Efnb1 – Ephrin-B1, Rattus norvegicus

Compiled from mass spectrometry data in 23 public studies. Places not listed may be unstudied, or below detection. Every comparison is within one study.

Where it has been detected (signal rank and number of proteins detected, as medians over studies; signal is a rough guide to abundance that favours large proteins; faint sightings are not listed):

- urine [no. 540 of 1900 (1 study)]
- cultured neuronal cells [no. 1200 of 6300 (1 study)]
- lung [no. 1400 of 5100 (3 studies, 1400 to 2100)]
- R28 cells [no. 1600 of 4200 (1 study)]
- cortical neurons [no. 2100 of 4700 (1 study)]
- glomerulus [no. 2500 of 6200 (1 study)]
- cardiomyocytes [no. 2500 of 4000 (1 study)]
- lateral septum [no. 2400 of 3800 (1 study)]
- kidney [no. 3300 of 6500 (2 studies, 3000 to 3600)]
- atrial cardiomyocytes [no. 2800 of 4400 (1 study)]
- frontal cortex [no. 3400 of 5800 (2 studies, 3100 to 3600)]
- INS-1E cells [no. 4500 of 10000 (1 study)]
- INS-1 cells [no. 3200 of 5000 (1 study)]
- neurointermediate lobe of pituitary [no. 4100 of 7400 (2 studies, 3900 to 4400)]
- heart [no. 4000 of 6700 (1 study)]
- hippocampus [no. 4400 of 8000 (3 studies, 3200 to 4800)]
- heart primordium [no. 4300 of 7200 (1 study)]
- primitive heart tube [no. 4800 of 7100 (1 study)]

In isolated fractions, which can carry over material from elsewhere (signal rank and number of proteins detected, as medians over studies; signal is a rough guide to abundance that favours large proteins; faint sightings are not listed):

- L6 myoblasts, membranes [no. 1300 of 6200 (1 study)]

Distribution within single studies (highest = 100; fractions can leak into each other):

- lung 100, kidney 41, testis 18
- fractions of INS-1E cells: membranes 100, nucleus 98, whole 81, cytoplasm 10

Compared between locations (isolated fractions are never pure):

- cytoplasm vs total lysate — Rattus norvegicus INS-1E cells — 11-fold lower (n=3)
- tubules vs glomeruli, after ex vivo perifusion — Rattus norvegicus — 6.3-fold lower (n=3)
- lung vs kidney — Rattus norvegicus — 2.3-fold higher (n=4)